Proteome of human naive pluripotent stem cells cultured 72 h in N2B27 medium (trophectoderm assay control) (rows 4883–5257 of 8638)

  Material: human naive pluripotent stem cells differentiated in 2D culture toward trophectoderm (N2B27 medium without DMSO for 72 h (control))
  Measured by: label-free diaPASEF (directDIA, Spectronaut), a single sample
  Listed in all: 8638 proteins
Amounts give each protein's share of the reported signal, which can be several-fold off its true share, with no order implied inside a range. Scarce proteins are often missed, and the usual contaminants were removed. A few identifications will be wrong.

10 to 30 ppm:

| gene name | protein |
| --- | --- |
| ABCB10 | ATP-binding cassette sub-family B member 10, mitochondrial |
| ABCB6 | ATP-binding cassette sub-family B member 6 |
| ABR | Active breakpoint cluster region-related protein |
| ACBD6 | Acyl-CoA-binding domain-containing protein 6 |
| ACTR5 | Actin-related protein 5 |
| ACTR6 | Actin-related protein 6 |
| ADGRL2 | Adhesion G protein-coupled receptor L2 |
| AGPAT1 | 1-acyl-sn-glycerol-3-phosphate acyltransferase alpha |
| AKAP9 | A-kinase anchor protein 9 |
| ALAS1 | 5-aminolevulinate synthase, non-specific, mitochondrial |
| ALG13 | UDP-N-acetylglucosamine transferase subunit ALG13 |
| ALG8 | Dolichyl pyrophosphate Glc1Man9GlcNAc2 alpha-1,3-glucosyltransferase |
| AMOT | Angiomotin |
| ANAPC10 | Anaphase-promoting complex subunit 10 |
| ANKLE2 | Ankyrin repeat and LEM domain-containing protein 2 |
| ANKS1A | Ankyrin repeat and SAM domain-containing protein 1A |
| ANO6 | Anoctamin-6 |
| ARID1B | AT-rich interactive domain-containing protein 1B |
| ARK2N | Protein ARK2N |
| ARL14EP | ARL14 effector protein |
| ARMCX3 | Armadillo repeat-containing X-linked protein 3 |
| ATE1 | Arginyl-tRNA--protein transferase 1 |
| ATG14 | Beclin 1-associated autophagy-related key regulator |
| ATN1 | Atrophin-1 |
| ATOX1 | Copper transport protein ATOX1 |
| ATP2C1 | Calcium-transporting ATPase type 2C member 1 |
| ATP6V0D1 | V-type proton ATPase subunit d 1 |
| ATRIP | ATR-interacting protein |
| B4GAT1 | Beta-1,4-glucuronyltransferase 1 |
| BAG3 | BAG family molecular chaperone regulator 3 |
| BARD1 | BRCA1-associated RING domain protein 1 |
| BCL2L1 | Bcl-2-like protein 1 |
| BCL7C | B-cell CLL/lymphoma 7 protein family member C |
| BCOR | BCL-6 corepressor |
| BDH1 | D-beta-hydroxybutyrate dehydrogenase, mitochondrial |
| BET1 | BET1 homolog |
| BICD2 | Protein bicaudal D homolog 2 |
| C17orf75 | Protein Njmu-R1 |
| C18orf32 | UPF0729 protein C18orf32 |
| C1GALT1C1 | C1GALT1-specific chaperone 1 |
| C2orf76 | UPF0538 protein C2orf76 |
| C5orf22 | UPF0489 protein C5orf22 |
| CAMLG | Guided entry of tail-anchored proteins factor CAMLG |
| CAMSAP1 | Calmodulin-regulated spectrin-associated protein 1 |
| CARS2 | Probable cysteine--tRNA ligase, mitochondrial |
| CASC3 | Protein CASC3 |
| CASP10 | Caspase-10 |
| CBLL1 | E3 ubiquitin-protein ligase Hakai |
| CC2D1B | Coiled-coil and C2 domain-containing protein 1B |
| CCDC22 | Coiled-coil domain-containing protein 22 |
| CCDC71L | Coiled-coil domain-containing protein 71L |
| CCDC85C | Coiled-coil domain-containing protein 85C |
| CCNT1 | Cyclin-T1 |
| CD200 | OX-2 membrane glycoprotein |
| CD44 | CD44 antigen |
| CD59 | CD59 glycoprotein |
| CDC25C | M-phase inducer phosphatase 3 |
| CDC6 | Cell division control protein 6 homolog |
| CDK5RAP1 | Mitochondrial tRNA methylthiotransferase CDK5RAP1 |
| CDK5RAP2 | CDK5 regulatory subunit-associated protein 2 |
| CEBPB | CCAAT/enhancer-binding protein beta |
| CEBPZOS | Protein CEBPZOS |
| CENATAC | Centrosomal AT-AC splicing factor |
| CEP350 | Centrosome-associated protein 350 |
| CHKA | Choline kinase alpha |
| CHM | Rab proteins geranylgeranyltransferase component A 1 |
| CHMP6 | Charged multivesicular body protein 6 |
| CHMP7 | Charged multivesicular body protein 7 |
| CHUK | Inhibitor of nuclear factor kappa-B kinase subunit alpha |
| CIAO2A | Cytosolic iron-sulfur assembly component 2A |
| CLK3 | Dual specificity protein kinase CLK3 |
| CLNS1A | Methylosome subunit pICln |
| CLSTN1 | Calsyntenin-1 |
| CLU | Clusterin |
| CMAS | N-acylneuraminate cytidylyltransferase |
| CNNM4 | Metal transporter CNNM4 |
| COMMD5 | COMM domain-containing protein 5 |
| COPS7A | COP9 signalosome complex subunit 7a |
| CPNE2 | Copine-2 |
| CSNK1G3 | Casein kinase I isoform gamma-3 |
| CSTF2 | Cleavage stimulation factor subunit 2 |
| CTDNEP1 | CTD nuclear envelope phosphatase 1 |
| CYB5B | Cytochrome b5 type B |
| DAAM1 | Disheveled-associated activator of morphogenesis 1 |
| DAAM2 | Disheveled-associated activator of morphogenesis 2 |
| DAB2IP | Disabled homolog 2-interacting protein |
| DAGLB | Diacylglycerol lipase-beta |
| DALRD3 | DALR anticodon-binding domain-containing protein 3 |
| DCAF4 | DDB1- and CUL4-associated factor 4 |
| DCLK1 | Serine/threonine-protein kinase DCLK1 |
| DCP1A | mRNA-decapping enzyme 1A |
| DCTN2 | Dynactin subunit 2 |
| DDAH1 | N(G),N(G)-dimethylarginine dimethylaminohydrolase 1 |
| DDAH2 | Putative hydrolase DDAH2 |
| DERL2 | Derlin-2 |
| DGKQ | Diacylglycerol kinase theta |
| DHPS | Deoxyhypusine synthase |
| DHX34 | Probable ATP-dependent RNA helicase DHX34 |
| DIS3L | DIS3-like exonuclease 1 |
| DNAJB12 | DnaJ homolog subfamily B member 12 |
| DNAJB4 | DnaJ homolog subfamily B member 4 |
| DOCK11 | Dedicator of cytokinesis protein 11 |
| DOLPP1 | Dolichyldiphosphatase 1 |
| DPCD | Protein DPCD |
| E2F4 | Transcription factor E2F4 |
| EDEM3 | ER degradation-enhancing alpha-mannosidase-like protein 3 |
| EDRF1 | Erythroid differentiation-related factor 1 |
| EEFSEC | Selenocysteine-specific elongation factor |
| EGLN1 | Egl nine homolog 1 |
| EHBP1 | EH domain-binding protein 1 |
| EHHADH | Peroxisomal bifunctional enzyme |
| EIF1AD | Probable RNA-binding protein EIF1AD |
| EIF4ENIF1 | Eukaryotic translation initiation factor 4E transporter |
| ENTPD6 | Ectonucleoside triphosphate diphosphohydrolase 6 |
| EPB41 | Protein 4.1 |
| EPHB1 | Ephrin type-B receptor 1 |
| ERBB2 | Receptor tyrosine-protein kinase erbB-2 |
| ERVK-24 | Endogenous retrovirus group K member 24 Gag polyprotein |
| ESCO1 | N-acetyltransferase ESCO1 |
| EXTL3 | Exostosin-like 3 |
| FAM117B | Protein FAM117B |
| FAM118B | Protein FAM118B |
| FAM136A | Protein FAM136A |
| FAM98C | Protein FAM98C |
| FBXO30 | F-box only protein 30 |
| FHIP2B | FHF complex subunit HOOK-interacting protein 2B |
| FHOD1 | FH1/FH2 domain-containing protein 1 |
| FNDC3B | Fibronectin type III domain-containing protein 3B |
| FOCAD | Focadhesin |
| GALNT6 | Polypeptide N-acetylgalactosaminyltransferase 6 |
| GARRE1 | Granule associated Rac and RHOG effector protein 1 |
| GATD1 | Glutamine amidotransferase-like class 1 domain-containing protein 1 |
| GBA1 | Lysosomal acid glucosylceramidase |
| GDAP2 | Ganglioside-induced differentiation-associated protein 2 |
| GDPD1 | Lysophospholipase D GDPD1 |
| GGPS1 | Geranylgeranyl pyrophosphate synthase |
| GIGYF1 | GRB10-interacting GYF protein 1 |
| GLIPR2 | Golgi-associated plant pathogenesis-related protein 1 |
| GNPTAB | N-acetylglucosamine-1-phosphotransferase subunits alpha/beta |
| GOLIM4 | Golgi integral membrane protein 4 |
| GPAT4 | Glycerol-3-phosphate acyltransferase 4 |
| GPRC5C | G-protein coupled receptor family C group 5 member C |
| GSE1 | Genetic suppressor element 1 |
| GUSB | Beta-glucuronidase |
| HDAC3 | Histone deacetylase 3 |
| HEATR3 | HEAT repeat-containing protein 3 |
| HEATR5A | HEAT repeat-containing protein 5A |
| HIRA | Protein HIRA |
| HJURP | Holliday junction recognition protein |
| HMGCL | Hydroxymethylglutaryl-CoA lyase, mitochondrial |
| HOOK1 | Protein Hook homolog 1 |
| HRAS | GTPase HRas |
| HS2ST1 | Heparan sulfate 2-O-sulfotransferase 1 |
| HVCN1 | Voltage-gated hydrogen channel 1 |
| HYCC1 | Hyccin |
| IKBKG | NF-kappa-B essential modulator |
| ING5 | Inhibitor of growth protein 5 |
| INTS12 | Integrator complex subunit 12 |
| INTS15 | Integrator complex subunit 15 |
| INTS6 | Integrator complex subunit 6 |
| KANK1 | KN motif and ankyrin repeat domain-containing protein 1 |
| KAT8 | Histone acetyltransferase KAT8 |
| KATNB1 | Katanin p80 WD40 repeat-containing subunit B1 |
| KAZN | Kazrin |
| KIAA0930 | Uncharacterized protein KIAA0930 |
| KIF20B | Kinesin-like protein KIF20B |
| KLC3 | Kinesin light chain 3 |
| KMT2A | Histone-lysine N-methyltransferase 2A |
| LACTB | Serine beta-lactamase-like protein LACTB, mitochondrial |
| LAGE3 | EKC/KEOPS complex subunit LAGE3 |
| LAMB2 | Laminin subunit beta-2 |
| LARGE2 | Xylosyl- and glucuronyltransferase LARGE2 |
| LENG1 | Leukocyte receptor cluster member 1 |
| LONP2 | Lon protease homolog 2, peroxisomal |
| LRRC8A | Volume-regulated anion channel subunit LRRC8A |
| LSM3 | U6 snRNA-associated Sm-like protein LSm3 |
| LSM8 | U6 snRNA-associated Sm-like protein LSm8 |
| LZTFL1 | Leucine zipper transcription factor-like protein 1 |
| MACROH2A2 | Core histone macro-H2A.2 |
| MAP3K4 | Mitogen-activated protein kinase kinase kinase 4 |
| MARCHF6 | E3 ubiquitin-protein ligase MARCHF6 |
| MARS2 | Methionine--tRNA ligase, mitochondrial |
| MAU2 | MAU2 chromatid cohesion factor homolog |
| MAZ | Myc-associated zinc finger protein |
| MCAT | Malonyl-CoA-acyl carrier protein transacylase, mitochondrial |
| ME1 | NADP-dependent malic enzyme |
| MED8 | Mediator of RNA polymerase II transcription subunit 8 |
| MERTK | Tyrosine-protein kinase Mer |
| MFF | Mitochondrial fission factor |
| MFGE8 | Lactadherin |
| MICALL1 | MICAL-like protein 1 |
| MICOS10 | MICOS complex subunit MIC10 |
| MID1 | E3 ubiquitin-protein ligase Midline-1 |
| MIF4GD | MIF4G domain-containing protein |
| MLLT1 | Protein ENL |
| MMAB | Corrinoid adenosyltransferase MMAB |
| MMUT | Methylmalonyl-CoA mutase, mitochondrial |
| MOB2 | MOB kinase activator 2 |
| MTCL2 | Microtubule cross-linking factor 2 |
| MTG1 | Mitochondrial ribosome-associated GTPase 1 |
| MTHFS | 5-formyltetrahydrofolate cyclo-ligase |
| MYT1L | Myelin transcription factor 1-like protein |
| NAA16 | N-alpha-acetyltransferase 16, NatA auxiliary subunit |
| NCAPG2 | Condensin-2 complex subunit G2 |
| NDE1 | Nuclear distribution protein nudE homolog 1 |
| NEK3 | Serine/threonine-protein kinase Nek3 |
| NEU1 | Sialidase-1 |
| NFATC2 | Nuclear factor of activated T-cells, cytoplasmic 2 |
| NFKB1 | Nuclear factor NF-kappa-B p105 subunit |
| NME3 | Nucleoside diphosphate kinase 3 |
| NME7 | Nucleoside diphosphate kinase homolog 7 |
| NT5C3B | 7-methylguanosine phosphate-specific 5'-nucleotidase |
| NT5DC3 | 5'-nucleotidase domain-containing protein 3 |
| NUP42 | Nucleoporin NUP42 |
| OLAH | S-acyl fatty acid synthase thioesterase, medium chain |
| OS9 | Protein OS-9 |
| PAXIP1 | PAX-interacting protein 1 |
| PCLAF | PCNA-associated factor |
| PER1 | Period circadian protein homolog 1 |
| PEX1 | Peroxisomal ATPase PEX1 |
| PEX11B | Peroxisomal membrane protein 11B |
| PEX16 | Peroxisomal membrane protein PEX16 |
| PHF10 | PHD finger protein 10 |
| PHYHD1 | Phytanoyl-CoA dioxygenase domain-containing protein 1 |
| PI4KA | Phosphatidylinositol 4-kinase alpha |
| PIK3C3 | Phosphatidylinositol 3-kinase catalytic subunit type 3 |
| PIK3R1 | Phosphatidylinositol 3-kinase regulatory subunit alpha |
| PLD2 | Phospholipase D2 |
| PLEKHF1 | Pleckstrin homology domain-containing family F member 1 |
| PLGRKT | Plasminogen receptor (KT) |
| PLLP | Plasmolipin |
| PLPP3 | Phospholipid phosphatase 3 |
| PLXNA1 | Plexin-A1 |
| PNPLA2 | Patatin-like phospholipase domain-containing protein 2 |
| POLG | DNA polymerase subunit gamma-1 |
| POLG2 | DNA polymerase subunit gamma-2 |
| POM121 | Nuclear envelope pore membrane protein POM 121 |
| PPL | Periplakin |
| PPP1R18 | Phostensin |
| PPRC1 | Peroxisome proliferator-activated receptor gamma coactivator-related protein 1 |
| PRKCQ | Protein kinase C theta type |
| PRR12 | Proline-rich protein 12 |
| PTDSS1 | Phosphatidylserine synthase 1 |
| PTP4A1 | Protein tyrosine phosphatase type IVA 1 |
| PTPRA | Receptor-type tyrosine-protein phosphatase alpha |
| PTS | 6-pyruvoyl tetrahydrobiopterin synthase |
| PUSL1 | tRNA pseudouridine synthase-like 1 |
| PWWP2A | PWWP domain-containing protein 2A |
| RAB2B | Ras-related protein Rab-2B |
| RAD51AP1 | RAD51-associated protein 1 |
| RALGAPB | Ral GTPase-activating protein subunit beta |
| RAP2C | Ras-related protein Rap-2c |
| RAPH1 | Ras-associated and pleckstrin homology domains-containing protein 1 |
| RBP1 | Retinol-binding protein 1 |
| RCE1 | CAAX prenyl protease 2 |
| RERE | Arginine-glutamic acid dipeptide repeats protein |
| RESF1 | Retroelement silencing factor 1 |
| RETREG3 | Reticulophagy regulator 3 |
| RGP1 | RAB6A-GEF complex partner protein 2 |
| RHOF | Rho-related GTP-binding protein RhoF |
| RICTOR | Rapamycin-insensitive companion of mTOR |
| RIGI | Antiviral innate immune response receptor RIG-I |
| RMND5A | E3 ubiquitin-protein transferase RMND5A |
| RP9 | Retinitis pigmentosa 9 protein |
| RPS6KB1 | Ribosomal protein S6 kinase beta-1 |
| RPUSD3 | Mitochondrial mRNA pseudouridine synthase RPUSD3 |
| RRAGA | Ras-related GTP-binding protein A |
| RRAS | Ras-related protein R-Ras |
| SAAL1 | Protein SAAL1 |
| SBF1 | Myotubularin-related protein 5 |
| SCFD2 | Sec1 family domain-containing protein 2 |
| SEC11C | Signal peptidase complex catalytic subunit SEC11C |
| SEC14L1 | SEC14-like protein 1 |
| SELENBP1 | Methanethiol oxidase |
| SELENOF | Selenoprotein F |
| SELENOK | Selenoprotein K |
| SELENOW | Selenoprotein W |
| SENP2 | Sentrin-specific protease 2 |
| SETD1A | Histone-lysine N-methyltransferase SETD1A |
| SH3BGRL | Adapter SH3BGRL |
| SH3BP4 | SH3 domain-binding protein 4 |
| SLC25A10 | Mitochondrial dicarboxylate carrier |
| SLC25A15 | Mitochondrial ornithine transporter 1 |
| SLC25A19 | Mitochondrial thiamine pyrophosphate carrier |
| SLC25A20 | Mitochondrial carnitine/acylcarnitine carrier protein |
| SLC25A31 | ADP/ATP translocase 4 |
| SLC27A3 | Long-chain fatty acid transport protein 3 |
| SLC39A1 | Zinc transporter ZIP1 |
| SLC67A1 | Solute carrier family 67 member A1 |
| SLC9A1 | Sodium/hydrogen exchanger 1 |
| SMAD5 | Mothers against decapentaplegic homolog 5 |
| SMARCAL1 | SWI/SNF-related matrix-associated actin-dependent regulator of chromatin subfamily A-like protein 1 |
| SMPDL3A | Cyclic GMP-AMP phosphodiesterase SMPDL3A |
| SMYD3 | Histone-lysine N-methyltransferase SMYD3 |
| SMYD4 | Protein-lysine N-methyltransferase SMYD4 |
| SNIP1 | Smad nuclear-interacting protein 1 |
| SNX7 | Sorting nexin-7 |
| SOWAHC | Ankyrin repeat domain-containing protein SOWAHC |
| SOX13 | Transcription factor SOX-13 |
| SP9 | Transcription factor Sp9 |
| SREBF2 | Sterol regulatory element-binding protein 2 |
| STAG3 | Cohesin subunit SA-3 |
| STK3 | Serine/threonine-protein kinase 3 |
| STK38 | Serine/threonine-protein kinase 38 |
| STX8 | Syntaxin-8 |
| TADA1 | Transcriptional adapter 1 |
| TAF10 | Transcription initiation factor TFIID subunit 10 |
| TAF1L | Transcription initiation factor TFIID subunit 1-like |
| TAF5L | TAF5-like RNA polymerase II p300/CBP-associated factor-associated factor 65 kDa subunit 5L |
| TARBP1 | tRNA (guanosine(18)-2'-O)-methyltransferase TARBP1 |
| TCAF1 | TRPM8 channel-associated factor 1 |
| TCP11L1 | T-complex protein 11-like protein 1 |
| TDRD3 | Tudor domain-containing protein 3 |
| TERF1 | Telomeric repeat-binding factor 1 |
| THEMIS2 | Protein THEMIS2 |
| TJAP1 | Tight junction-associated protein 1 |
| TMED1 | Transmembrane emp24 domain-containing protein 1 |
| TMEM167B | Protein kish-B |
| TMEM41A | Transmembrane protein 41A |
| TMEM68 | DGAT1/2-independent enzyme synthesizing storage lipids |
| TNFRSF10B | Tumor necrosis factor receptor superfamily member 10B |
| TNFSF9 | Tumor necrosis factor ligand superfamily member 9 |
| TNPO2 | Transportin-2 |
| TOMM40L | Mitochondrial import receptor subunit TOM40B |
| TRAF4 | TNF receptor-associated factor 4 |
| TRIM65 | E3 ubiquitin-protein ligase TRIM65 |
| TRMT11 | tRNA (guanine(10)-N(2))-methyltransferase TRMT11 |
| TRNAU1AP | tRNA selenocysteine 1-associated protein 1 |
| TSPAN3 | Tetraspanin-3 |
| TSPAN6 | Tetraspanin-6 |
| TSR3 | 18S rRNA aminocarboxypropyltransferase |
| TUBGCP6 | Gamma-tubulin complex component 6 |
| TUSC3 | Dolichyl-diphosphooligosaccharide--protein glycosyltransferase subunit TUSC3 |
| TYRO3 | Tyrosine-protein kinase receptor TYRO3 |
| UBN2 | Ubinuclein-2 |
| UBXN7 | UBX domain-containing protein 7 |
| UCHL1 | Ubiquitin carboxyl-terminal hydrolase isozyme L1 |
| UEVLD | Ubiquitin-conjugating enzyme E2 variant 3 |
| UFSP2 | Ufm1-specific protease 2 |
| UGCG | Ceramide glucosyltransferase |
| URGCP | Up-regulator of cell proliferation |
| USF1 | Upstream stimulatory factor 1 |
| USP16 | Ubiquitin carboxyl-terminal hydrolase 16 |
| VMA12 | Vacuolar ATPase assembly protein VMA12 |
| VMP1 | Vacuole membrane protein 1 |
| VPS39 | Vam6/Vps39-like protein |
| VPS50 | Syndetin |
| VRTN | Vertnin |
| WDFY2 | WD repeat and FYVE domain-containing protein 2 |
| WDFY3 | WD repeat and FYVE domain-containing protein 3 |
| WDR24 | GATOR2 complex protein WDR24 |
| WDR45 | WD repeat domain phosphoinositide-interacting protein 4 |
| WDR91 | WD repeat-containing protein 91 |
| WIZ | Protein Wiz |
| WRAP53 | Telomerase Cajal body protein 1 |
| XRCC3 | DNA repair protein XRCC3 |
| YBEY | Endoribonuclease YbeY |
| YEATS4 | YEATS domain-containing protein 4 |
| YIPF5 | Protein YIPF5 |
| YIPF6 | Protein YIPF6 |
| YPEL5 | Protein yippee-like 5 |
| ZBTB2 | Zinc finger and BTB domain-containing protein 2 |
| ZBTB48 | Zinc finger and BTB domain-containing protein 48 |
| ZCCHC3 | Zinc finger CCHC domain-containing protein 3 |
| ZCCHC9 | Zinc finger CCHC domain-containing protein 9 |
| ZDHHC20 | Palmitoyltransferase ZDHHC20 |
| ZFP36L2 | mRNA decay activator protein ZFP36L2 |
| ZFYVE21 | Zinc finger FYVE domain-containing protein 21 |
| ZNF512 | Zinc finger protein 512 |
| ZNF552 | Zinc finger protein 552 |
| ZNF589 | Zinc finger protein 589 |
| ZNF625 | Zinc finger protein 625 |
| ZNF667 | Zinc finger protein 667 |
| ZNHIT6 | Box C/D snoRNA protein 1 |
| ZZZ3 | ZZ-type zinc finger-containing protein 3 |